**PRDX3 – Peroxiredoxin 3, Macaca fascicularis**

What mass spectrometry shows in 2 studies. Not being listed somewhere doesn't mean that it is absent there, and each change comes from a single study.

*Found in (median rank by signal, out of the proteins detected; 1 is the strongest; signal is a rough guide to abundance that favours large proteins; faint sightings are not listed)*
  spinal cord	#280 of 5200 (1 study)
  cerebral cortex	#280 of 5300 (1 study)

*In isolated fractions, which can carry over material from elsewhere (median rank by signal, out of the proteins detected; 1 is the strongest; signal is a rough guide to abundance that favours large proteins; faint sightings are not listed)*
  cerebral cortex, synaptosomes	#97 of 7900 (1 study)